Gallus gallus 6.8 kDa mitochondrial proteolipid (C14orf2)

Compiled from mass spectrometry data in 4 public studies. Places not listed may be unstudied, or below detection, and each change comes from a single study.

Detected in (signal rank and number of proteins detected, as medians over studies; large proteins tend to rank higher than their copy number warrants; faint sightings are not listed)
chondrogenic micromass culture	rank 1400 of 5900 (1 study)
brain	rank 2300 of 6300 (1 study)
DT40 cells	rank 2300 of 6100 (1 study)

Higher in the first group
day 6 vs day 1 of chondrogenic culture, in chondrogenic micromass cultures from chicken embryonic limb bud chondroprogenitor cells: 1.5x (n=3)

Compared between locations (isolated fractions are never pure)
migrasomes (trypsin) vs cell body, in Gallus gallus embryo cells: 3.1x higher (n=2)